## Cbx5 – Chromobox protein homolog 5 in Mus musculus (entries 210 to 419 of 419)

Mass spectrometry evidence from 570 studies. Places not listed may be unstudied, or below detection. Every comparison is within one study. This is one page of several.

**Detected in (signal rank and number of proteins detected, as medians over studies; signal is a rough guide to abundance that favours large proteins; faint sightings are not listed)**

- testis: no. 2400 of 6600 (6 studies, 2200 to 3100)
- prefrontal cortex: no. 2200 of 5600 (4 studies, 1700 to 2700)
- hypothalamus: no. 2400 of 6700 (4 studies, 1800 to 2800)
- cerebral cortex: no. 2500 of 6500 (10 studies, middle half 1700 to 2900)
- KPK cells: no. 1900 of 3700 (1 study)
- preosteoclasts: no. 2300 of 5600 (1 study)
- dorsal root ganglion: no. 2700 of 7900 (3 studies, 2700 to 2900)
- kidney abscess (Mus musculus with Staphylococcus aureus): no. 1400 of 2100 (1 study)
- astrocytes: no. 2600 of 6800 (2 studies, 2200 to 3000)
- synovial fluid cells: no. 1800 of 3100 (1 study)
- brain: no. 2400 of 5800 (31 studies, middle half 1800 to 2900)
- lung: no. 2500 of 6000 (16 studies, middle half 1600 to 3200)
- striatum: no. 2500 of 5700 (7 studies, 2000 to 2700)
- colon (Mus musculus with Citrobacter rodentium): no. 2300 of 4700 (1 study)
- RAW264.7 cells (Mus musculus with Streptococcus suis): no. 1800 of 2800 (1 study)
- subcutaneous white adipose tissue: no. 2800 of 7100 (2 studies, 2400 to 3200)
- heart: no. 2500 of 5700 (8 studies, middle half 1500 to 4000)
- ileum: no. 2600 of 6100 (1 study)
- hippocampus: no. 2300 of 4800 (27 studies, middle half 2000 to 3200)
- cortex: no. 1800 of 2900 (2 studies, 1100 to 2500)
- cultured hippocampal neurons: no. 2200 of 4400 (1 study)
- cortical thymic epithelial cells: no. 1800 of 2900 (1 study)
- brainstem: no. 2400 of 5000 (2 studies, 1900 to 2900)
- spinal cord: no. 2000 of 3500 (3 studies, 1100 to 3300)
- sciatic nerve: no. 2700 of 6400 (5 studies, 2200 to 3900)
- liver-recruited macrophages: no. 2300 of 4600 (1 study)
- mini-oocytes: no. 2700 of 6000 (1 study)
- midbrain: no. 2500 of 5100 (1 study)
- paw skin: no. 3000 of 6900 (2 studies, 2900 to 3000)
- aorta: no. 2500 of 4600 (2 studies, 2300 to 2600)
- mast cells: no. 2900 of 6600 (1 study)
- muscle: no. 2200 of 3500 (2 studies, 1900 to 2500)
- pancreatic islets: no. 3100 of 7200 (4 studies, 2000 to 5200)
- circle of Willis: no. 2400 of 4000 (1 study)
- pericytes: no. 2600 of 5000 (1 study)
- kidney: no. 2900 of 5800 (14 studies, middle half 2300 to 3000)
- proximal colon: no. 2900 of 5900 (1 study)
- pancreas: no. 3400 of 7400 (2 studies, 3200 to 3500)
- gonadal adipose tissue: no. 3100 of 6400 (1 study)
- granulosa cells: no. 2200 of 3200 (1 study)
- distal colon: no. 3000 of 6000 (1 study)
- calvarial osteoblasts: no. 2700 of 4800 (1 study)
- gastric epithelial cells: no. 2600 of 4400 (1 study)
- osteoclasts: no. 2500 of 3500 (1 study)
- liver: no. 3300 of 6000 (30 studies, middle half 2300 to 3900)
- nucleus accumbens: no. 3200 of 5400 (1 study)
- brown adipose tissue: no. 3600 of 7000 (2 studies)
- visceral adipose tissue: no. 3500 of 6300 (2 studies, 2600 to 4400)
- subcutaneous adipose tissue: no. 3500 of 6200 (2 studies, 2000 to 5000)
- cardiomyocytes: no. 3400 of 5800 (2 studies, 3000 to 3900)
- right ventricle: no. 3200 of 4900 (1 study)
- hepatocytes: no. 4200 of 6600 (3 studies, 2700 to 5000)
- gonadal white adipocytes: no. 4600 of 7600 (1 study)
- kidney tubules: no. 4400 of 6600 (1 study)

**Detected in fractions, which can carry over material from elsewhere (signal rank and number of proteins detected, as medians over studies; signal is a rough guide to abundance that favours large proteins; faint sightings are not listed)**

- MIN6 cells, extracellular vesicles: no. 93 of 1100 (1 study)
- early differentiated embryonic stem cells, chromatin: no. 200 of 4200 (1 study)
- brain, nucleus: no. 180 of 3100 (1 study)
- epiblast stem cells, chromatin: no. 230 of 4000 (1 study)
- embryonic stem cells, mitotic chromosomes: no. 210 of 3100 (1 study)
- Neuro-2a cells, insoluble fraction: no. 110 of 800 (1 study)
- embryonic stem cells, chromatin: no. 240 of 3400 (6 studies, 97 to 480)
- brain, pericentric heterochromatin: no. 220 of 2800 (1 study)
- embryonic stem cells, nucleus: no. 300 of 4200 (3 studies, 200 to 1200)
- mesothelial cells, membranes: no. 370 of 6000 (1 study)
- forebrain excitatory neurons, nucleus: no. 240 of 2100 (1 study)
- stem cells, chromatin: no. 380 of 4300 (1 study)
- pluripotent stem cells, chromatin: no. 440 of 5600 (1 study)
- embryonic fibroblasts, chromatin gradient fraction 4: no. 290 of 1900 (1 study)
- embryonic fibroblasts, chromatin gradient fraction 3: no. 270 of 990 (1 study)
- small intestinal epithelial cells, membranes: no. 710 of 6400 (1 study)
- hepatic stellate cells, membranes: no. 550 of 3900 (1 study)
- brain microvessels, microvascular fragments: no. 880 of 9100 (1 study)
- pachytene/diplotene/diakinesis spermatocytes, chromatin: no. 420 of 2000 (1 study)
- embryonic stem cells, acid-extracted histones: no. 330 of 1200 (1 study)
- leptotene/zygotene spermatocytes, chromatin: no. 390 of 1700 (1 study)
- C2C12 cells, nucleus: no. 740 of 5800 (1 study)
- hepatic stellate cells, cytosol: no. 600 of 3100 (1 study)
- embryonic fibroblasts, chromatin gradient fraction 2: no. 470 of 1900 (1 study)
- mesothelial cells, cytosol: no. 710 of 4200 (1 study)
- embryonic stem cells, nuclear extract: no. 690 of 3800 (1 study)
- small intestinal epithelial cells, cytosol: no. 840 of 4900 (1 study)
- cortical neuron soma, soma: no. 1000 of 5800 (1 study)
- cortical cultures, culture medium: no. 700 of 2500 (1 study)
- cortical cultures, culture medium (Mus musculus with Human alphaherpesvirus 1): no. 740 of 2600 (1 study)
- liver, nucleus: no. 800 of 2800 (1 study)
- brain endothelial cells, extracellular vesicles: no. 1100 of 4900 (1 study)
- GT1-7 cells, mitochondria: no. 930 of 3400 (1 study)
- bone marrow, cytoplasm: no. 1500 of 7300 (1 study)
- brain, synaptoneurosomes: no. 1200 of 4300 (1 study)
- bone marrow, membranes: no. 1900 of 8500 (1 study)
- kidney, nuclear extract: no. 1900 of 7200 (1 study)
- lung, nuclear extract: no. 2100 of 7400 (1 study)

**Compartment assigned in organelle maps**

- nucleus, including nuclear pore complex: cortical neurons
- nuclear pore complex/nuclear: primary neurons
- nuclear chromatin: E14TG2a cells
- chromatin: E14TG2a cells

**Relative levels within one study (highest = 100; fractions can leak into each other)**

- mesangial cells 100, podocytes 47, glomerular endothelial cells 47
- kidney 100, brain 88, liver 51
- brain pericentric heterochromatin 100, brain nucleus 45, liver pericentric heterochromatin 14, liver nucleus 13
- BV-2 cells 100, microglia 84, cultured microglia 26
- brain 100, kidney 72, liver 51
- small intestine 100, large intestine 99, brain 78, kidney 64, down to heart 31
- fractions of neural stem cells: nucleus 100, cytosol 11, whole 10

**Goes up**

- trametinib plus nintedanib (7 days) vs untreated — secreted proteins in concentrated culture supernatant of mouse 9091 pancreatic cancer cells — 2.2× (n=3)
- anti-IgM (40 h) vs naive — B cells purified from lymph nodes of adult C57BL/6 mice — 1.6× (n=3)
- anti-IgM + anti-CD40 (40 h) vs naive — B cells purified from lymph nodes of adult C57BL/6 mice — 1.6× (n=3)
- anti-IgM + anti-CD40 + IL-4 (40 h) vs naive — B cells purified from lymph nodes of adult C57BL/6 mice — 1.5× (n=3)
- blastocyst vs full-grown oocyte — blastocysts from C57BL/6J female x PWK/PhJ male mice, cultured in vitro from 8-cell embryos vs full-grown oocytes of C57BL/6J female mice — quantified only in Blastocyst (n=2)
- Zbed6 knockout vs wild type — C2C12 mouse myoblast cells — 1.5×
- DSS colitis day 38 vs healthy — decellularized extracellular matrix of colon from mice — 2× (n=5)
- CYLD-deficient vs wild-type, day 4 of reprogramming — mouse embryonic fibroblasts and early iPSC colonies during reprogramming with Yamanaka factors — 1.5× (n=3)
- 96 h vs 0 h — mouse embryonic stem cell-derived gastruloids — 1.8× (n=3)
- 120 h vs 0 h — mouse embryonic stem cell-derived gastruloids — 1.9× (n=3)
- Rbm20 P635L knock-in vs wild type — NP-40 soluble fraction of left ventricles of 14-17 week old mice — 1.3× (n=6)
- wild-type Citrobacter rodentium infection vs uninfected — intestinal epithelial cells isolated from the colon of mice — 1.7× (n=2)
- late 2-cell embryo vs late 1-cell embryo — mouse oocytes and preimplantation embryos — quantified only in late 2-cell (n=3)
- high-fat diet, L-NAME and chronic hypoxia vs standard chow diet — left ventricle of adult mice — 1.5× (n=5)
- CCl4 vs olive oil control — liver of male C57BL/6 mice — 1.7× (n=3)
- hepatocyte-specific Atg7 knockout vs control — cytoplasmic fraction of livers from 3-month-old C57BL/6 mice — 6.3×
- hepatocyte Atg7 knockout with p62 S351A vs control — cytoplasmic fraction of livers from 3-month-old C57BL/6 mice — 4.8×
- osmotic stress (sucrose 450 mosm/L, 24 h) vs control medium, both mock transfected — mouse embryonic fibroblast (MEF) cells — 1.5× (n=5)
- osmotic stress (sucrose 450 mosm/L, 24 h) vs control medium, both Bpgm knockdown — mouse embryonic fibroblast (MEF) cells — 1.6× (n=5)
- Mov10l1 conditional knockout vs littermate control — testes of adult mice — 2.9× (n=5)

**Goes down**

- Ybx1 shRNA knockdown vs non-targeting shRNA — mouse Ba/F3 pro-B cells expressing JAK2 V617F — 1.6× (n=4)
- 4 weeks vs 1 week of age — brain of C57BL/6J mice — 2.1× (n=9)
- CD3/CD28 activation for 48 h vs non-stimulated, empty vector — primary CD4+ T cells from mice transduced with an empty vector — 1.6× (n=4)
- C. rodentium-attached vs non-attached cells, wild-type infection at 6 dpi — EpCAM+ colonic epithelial cells sorted from distal colon of C57BL/6 mice — 1.8× (n=3)
- C. rodentium-attached vs non-attached cells, CRM12 infection at 6 dpi — EpCAM+ colonic epithelial cells sorted from distal colon of C57BL/6 mice — 1.7× (n=3)
- ZNG1 mutant vs wild type, both with Beng50 — cultured mouse cells with mutant ZNG1 vs cultured mouse cells with wild-type ZNG1 — 1.6× (n=4)
- Elp3 knockout vs control, both with 50 nM rapamycin — mouse EPP2 pancreatic cancer cells with doxycycline-induced Cas9 — 1.7× (n=5)
- 50 nM rapamycin (40 h) vs DMSO in Elp3 knockout cells — mouse EPP2 pancreatic cancer cells with doxycycline-induced Cas9 — 1.7× (n=5)
- day 4 neutrophils vs day 0 progenitors, control cells — neutrophils differentiated from mouse Hoxb8 cells for 4 days vs mouse Hoxb8 cell-derived progenitors, before differentiation — 1.6× (n=3)
- Pam3CSK4 priming then transfected Kdo2-lipid A vs untreated — immortalized bone-marrow-derived macrophages from mice — 1.5× (n=3)
- differentiated enterocyte-like state (Wnt inhibition with IWP-2) vs crypt-like state (Wnt stimulation with CHIR99021) — mini-gut organoids grown from mouse Lgr5+ intestinal stem cells in Matrigel — 1.9× (n=3)
- differentiated (Wnt inhibition, IWP-2) vs crypt-like (Wnt stimulation, CHIR99021) — mini-gut organoids grown in Matrigel from mouse Lgr5+ intestinal stem cells — 1.9× (n=3)
- 4 weeks vs 1 week of age — kidney of C57BL/6J mice — 2.7× (n=10)
- ischemia-reperfusion injury vs sham, both on methionine-deprived diet — kidney of male mice — 1.5× (n=3)
- late 1-cell embryo vs MII oocyte — mouse oocytes and preimplantation embryos — quantified only in MII oocyte (n=3)
- postnatal day 1 vs embryonic day 15.5, wild type — whole lenses of postnatal day 1 C57BL/6J mice vs whole lenses of embryonic day 15.5 C57BL/6J mice — 1.7× (n=3)
- NPLC0393 vs no NPLC0393, both with CCl4 — liver of male C57BL/6 mice — 1.5× (n=3)
- 4 weeks vs 1 week of age — liver of C57BL/6J mice — 2.2× (n=10)
- Neisseria OMVs (50 µg/mL, 24 h) vs PBS — mouse macrophages in culture — 1.8× (n=3)
- cycloheximide vs control — mouse NIH/3T3 fibroblasts — 1.8× (n=4)
- 24 h 2D culture of primary hepatocytes vs whole liver — primary hepatocytes isolated from liver of adult male C57BL/6NTac mice and 2D-cultured vs liver of adult male C57BL/6NTac mice — 4.1× (n=8)
- 4 weeks vs 1 week of age — spleen of C57BL/6J mice — 1.8× (n=10)
- cold (5 °C) vs thermoneutral (30 °C), 3 weeks — subcutaneous white adipose tissue of male C57BL/6J mice — 1.7× (n=5)

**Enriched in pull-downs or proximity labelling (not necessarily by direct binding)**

- SMNDC1 pull-down vs control pull-down — alpha-TC1.6 mouse pancreatic alpha cells — quantified only in SMNDC1 IP (n=2)
- MECP2 BioID pull-down vs luciferase BioID control — BioID streptavidin pull-downs from cultured mouse cortical neurons — 3× (n=3)
- EdU pulse vs DMSO control, harvested immediately — streptavidin pull-downs of EdU-labelled DNA-bound proteins from murine polyomavirus-infected C57 mouse embryonic fibroblasts — 7.5× (n=5)
- EdU pulse-chase (2 h) vs DMSO control with 2 h chase — streptavidin pull-downs of EdU-labelled DNA-bound proteins from murine polyomavirus-infected C57 mouse embryonic fibroblasts — 13× (n=5)
- FOXL2 antibody pull-down vs no-antibody control, E14.5 — chromatin from ovaries of E14.5 C57BL/6 mouse embryos — quantified only in E14.5 FOXL2 (n=2)
- H3K9me3-targeted ProtA-Turbo vs IgG-targeted control, in Suv39h wild-type cells — streptavidin pull-downs after antibody-targeted ProtA-Turbo biotinylation in mouse embryonic stem cells — 2.5× (n=2)
- Morc3-3xFLAG pull-down vs untagged control pull-down — anti-FLAG pull-downs from crosslinked chromatin of mouse embryonic stem cells — quantified only in Morc3-FLAG (n=3)
- wild-type Morc3-3xFLAG rescue pull-down vs untagged control pull-down — anti-FLAG pull-downs from crosslinked chromatin of mouse embryonic stem cells — quantified only in Morc3 wt rescue (n=3)
- TRF2 ChIP vs IgG ChIP — ChIP pull-downs of crosslinked chromatin from mouse R1E embryonic stem cells — 2.9× (n=4)
- ADNP-Avi-3xFLAG pull-down vs untagged control — streptavidin pull-downs from mouse embryonic stem cells — 19× (n=3)
- FOXL2 antibody pull-down vs no-antibody control, 8 weeks — chromatin from ovaries of 8-week-old C57BL/6 mice — quantified only in 8 wk FOXL2 (n=4)
- CHD1 antibody pull-down vs IgG control pull-down — anti-CHD1 pull-downs of crosslinked chromatin from mouse prostate adenocarcinoma epithelial cells vs anti-IgG pull-downs of crosslinked chromatin from mouse prostate adenocarcinoma epithelial cells — quantified only in CHD1 RIME (n=2)

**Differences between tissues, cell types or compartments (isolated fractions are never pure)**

- brain capillary fraction vs whole brain lysate — Mus musculus — 1.7× higher (n=4)
- isolated brain endothelial cells vs full brain tissue — Mus musculus — 3.7× higher (n=4)
- GFP-positive interneurons vs GFP-negative cells, both from sham mice — Mus musculus — 3× higher (n=6)
- dentate gyrus granule cells vs CA pyramidal cells — Mus musculus — 2.5× higher (n=2)
- RFP-positive vs reporter-negative cells — FACS-sorted cells from mouse embryonic stem cell-derived gastruloids — 1.7× lower (n=3)
- villi vs crypts, both pair-fed — Mus musculus — 2× lower (n=7)
- kidney vs brain — Mus musculus — 1.4× lower (n=2)
- kidney vs liver, ZT4 — Mus musculus nuclear extract — 1.8× higher (n=3)
- kidney vs liver, ZT7 — Mus musculus nuclear extract — 2.4× higher (n=3)
- Lgr5-high cells vs Lgr5-low cells — Mus musculus — 2× higher (n=12)
- liver vs brain — Mus musculus — 1.7× lower (n=2)
- liver vs brain — Mus musculus — 2× lower (n=2)
- lung vs liver, ZT7 — Mus musculus nuclear extract — 1.9× higher (n=3)
- lung vs liver, ZT10 — Mus musculus nuclear extract — 2.6× higher (n=3)
- mesangial cells vs endothelial cells — Mus musculus — 2.2× higher (n=5)
- nucleus vs whole cell input — mouse neural stem cells — 10× higher (n=4)
- nucleus vs cytosol — mouse neural stem cells — 8.5× higher (n=4)
- exosomes vs parental cell lysate — Mus musculus T-cell blasts — 25× lower (n=3)
- TIS vs parental cell lysate — Mus musculus T-cell blasts — 9.4× lower (n=3)
- exosomes vs parental cell lysate — Mus musculus T-cell blasts — 9.9× lower (n=3)

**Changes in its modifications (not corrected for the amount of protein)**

- S110 phosphorylation (Q61686): high KCl (56 mM, 5 min) vs low KCl (5.6 mM, 5 min) — cultured hippocampal neurons from mouse embryos (DIV21) — 1.9× higher (n=4)
- S110 phosphorylation (Q61686): pilocarpine-induced status epilepticus vs mock treatment, both 4 h after, diazepam given to both — hippocampus of adult male C57BL/6N mice — 1.6× higher (n=4)
- S12 phosphorylation (Q61686): EPO vs untreated, wild-type JAK2 — mouse Ba/F3 pro-B cells expressing JAK2 — 3.1× higher (n=4)
- S12 phosphorylation (Q61686): ruxolitinib and EPO vs EPO alone, wild-type JAK2 — mouse Ba/F3 pro-B cells expressing JAK2 — 2.1× lower (n=4)
- S14 phosphorylation (Q61686): EPO vs untreated, wild-type JAK2 — mouse Ba/F3 pro-B cells expressing JAK2 — 2.4× higher (n=4)
- S14 phosphorylation (Q61686): ruxolitinib and EPO vs EPO alone, wild-type JAK2 — mouse Ba/F3 pro-B cells expressing JAK2 — 2.2× lower (n=4)
- S14 phosphorylation (Q61686): HBSS starvation (1 h) vs fed DMEM, in ULK1-re-expressing cells — ULK1/ULK2 double knockout mouse embryonic fibroblasts — 2× lower (n=5)
- S14 phosphorylation (Q61686): 72 h of epiblast-like cell induction vs untreated — mouse embryonic stem cells (E14TG2a) differentiated towards epiblast-like cells — 5.5× higher (n=4)
- S85 phosphorylation (Q61686): Dp1Tyb (three Dyrk1a copies) vs Dp1Tyb with Dyrk1a reduced to two copies — embryonic hearts of E13.5 mice — 1.4× lower (n=5)
- S92 phosphorylation (Q61686): insulin (100 nM, 10 min) vs no insulin, in control cells — mouse 3T3-L1 adipocytes differentiated in culture — 3.3× higher (n=6)
- S92 phosphorylation (Q61686): pilocarpine-induced status epilepticus vs mock treatment, both 4 h after, diazepam given to both — hippocampus of adult male C57BL/6N mice — 1.8× higher (n=4)
- S92 phosphorylation (Q61686): 32 °C vs 37 °C, both in 350 mOsm/l medium — quiescent primary lung fibroblasts from mice, grown to confluence in culture — 2.2× lower (n=2)
- S93 phosphorylation (Q61686): insulin stimulation vs no insulin, both untreated — 3T3-L1 adipocytes differentiated in culture from fibroblasts — 4.8× higher (n=4)
- S93 phosphorylation (Q61686): insulin (100 nM, 10 min) vs no insulin, in control cells — mouse 3T3-L1 adipocytes differentiated in culture — 4.2× higher (n=6)
- S93 phosphorylation (Q61686): insulin (100 nM, 10 min) vs no insulin, in dexamethasone-treated cells — mouse 3T3-L1 adipocytes differentiated in culture — 2.1× higher (n=4)
- S93 phosphorylation (Q61686): insulin (100 nM, 10 min) vs no insulin, in TNF-treated cells — mouse 3T3-L1 adipocytes differentiated in culture — 2.9× higher (n=4)
- S93 phosphorylation (Q61686): insulin (100 nM, 10 min) vs no insulin, in MPQ-treated cells — mouse 3T3-L1 adipocytes differentiated in culture — 4.1× higher (n=4); this study has 3 more such comparisons
- S93 phosphorylation (Q61686): EPO vs untreated, wild-type JAK2 — mouse Ba/F3 pro-B cells expressing JAK2 — 4.5× higher (n=4)
- S93 phosphorylation (Q61686): ruxolitinib and EPO vs EPO alone, wild-type JAK2 — mouse Ba/F3 pro-B cells expressing JAK2 — 4.8× lower (n=4)
- S93 phosphorylation (Q61686): HBSS starvation (1 h) vs fed DMEM, in ULK1-re-expressing cells — ULK1/ULK2 double knockout mouse embryonic fibroblasts — 2.1× lower (n=5)
- S93 phosphorylation (Q61686): 4OHT induction of cRAF-ErT2 (2 h) vs non-induced, both with DMSO — Erk1-knockout, Erk2-null mouse embryonic stem cells expressing analogue-sensitive Erk2 Q103A and inducible cRAF-ErT2 — 3.1× higher (n=3)
- S93 phosphorylation (Q61686): 1-NM-PP1 vs DMSO pretreatment, both with 4OHT induction — Erk1-knockout, Erk2-null mouse embryonic stem cells expressing analogue-sensitive Erk2 Q103A and inducible cRAF-ErT2 — 2.6× lower (n=3)
- S93 phosphorylation (Q61686): enalapril and metoprolol vs saline, in sham-operated mice — left ventricle tissue of adult mice — 2.1× lower (n=6)
- S93 phosphorylation (Q61686): pilocarpine-induced status epilepticus vs mock treatment, both 4 h after, diazepam given to both — hippocampus of adult male C57BL/6N mice — 2.3× higher (n=4)
- S93 phosphorylation (Q61686): long-acting glucagon analogue vs vehicle, chow diet — liver of mice — 3.5× higher (n=4)
- S93 phosphorylation (Q61686): compound 258 (30 min) vs vehicle (30 min) — muscle bundles of mice — 2.3× higher (n=5)
- S93 phosphorylation (Q61686): Fgfr2 lacking exon 18 overexpression vs GFP — mouse NMuMG mammary epithelial cells stably expressing the indicated construct — 2.2× higher (n=4)
- S93 phosphorylation (Q61686): Fgfr2 lacking exon 18 vs full-length Fgfr2 — mouse NMuMG mammary epithelial cells stably expressing the indicated construct — 2.2× higher (n=4)
- S93 phosphorylation (Q61686): Fgfr2 lacking exon 18 fused to Bicc1 vs full-length Fgfr2 fused to Bicc1 — mouse NMuMG mammary epithelial cells stably expressing the indicated construct — 2.1× higher (n=3)
- S95 phosphorylation (Q61686): HBSS starvation (1 h) vs fed DMEM, in ULK1-re-expressing cells — ULK1/ULK2 double knockout mouse embryonic fibroblasts — 4.1× lower (n=5)
- S97 phosphorylation (Q61686): Ybx1 shRNA knockdown vs non-targeting shRNA — mouse Ba/F3 pro-B cells expressing JAK2 V617F — 1.6× lower (n=4)
- Y20 phosphorylation (Q61686): TNF vs untreated, both insulin-stimulated — mouse 3T3-L1 adipocytes differentiated in culture — 2× higher (n=4)